**Arabidopsis thaliana Tetratricopeptide repeat (TPR)-like superfamily protein (TRAPPC8) [F4KCQ9]**

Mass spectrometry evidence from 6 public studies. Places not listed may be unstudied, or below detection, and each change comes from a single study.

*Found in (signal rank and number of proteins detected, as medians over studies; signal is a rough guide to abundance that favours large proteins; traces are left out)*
• seed; #2900 of 7800 (1 study)
• seedling; #3700 of 6300 (2 studies, 3200 to 4200)
• root; #3300 of 4800 (1 study)
• whole plant; #5800 of 10000 (1 study)

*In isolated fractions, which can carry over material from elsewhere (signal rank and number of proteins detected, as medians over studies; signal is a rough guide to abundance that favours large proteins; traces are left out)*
• seed, polysomes; #1600 of 6400 (1 study)

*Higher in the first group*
• imbibed (48 h) vs after-ripened seeds, monosomal fraction, in seeds of Arabidopsis thaliana accession Cvi-0: 1.7× (n=3)